Title: ZNF248 Zinc finger protein 248 in Homo sapiens

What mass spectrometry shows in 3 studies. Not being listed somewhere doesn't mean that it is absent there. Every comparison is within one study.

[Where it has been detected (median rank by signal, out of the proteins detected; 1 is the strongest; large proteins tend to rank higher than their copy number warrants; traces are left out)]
- PC-3 cells — rank 6200 of 9000 (1 study)

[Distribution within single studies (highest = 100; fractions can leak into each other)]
- fractions of neural stem cells: whole 100, cytosol 76, nucleus 19

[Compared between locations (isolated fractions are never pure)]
- nucleus vs whole cell input, in human neural stem cells: 5.3x lower (n=4)

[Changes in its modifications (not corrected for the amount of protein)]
- K462 acetylation (Q8NDW4): HDAC3 knockout with catalytically inactive HDAC3 vs wild type, in human HAP1 cells: 1.5x higher (n=3)